Oryctolagus cuniculus Beta-glucuronidase (GUSB)

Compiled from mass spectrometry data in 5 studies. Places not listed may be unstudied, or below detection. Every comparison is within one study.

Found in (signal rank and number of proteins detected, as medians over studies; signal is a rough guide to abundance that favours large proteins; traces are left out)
liver (Oryctolagus cuniculus with Rabbit haemorrhagic disease virus) | #160 of 1200 (1 study)
liver | #220 of 800 (3 studies, 140 to 280)
heart left ventricle | #2700 of 4300 (1 study)

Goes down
liver of New Zealand white rabbits; RHDV infection (32 h) vs uninfected: 1.4x (n=3)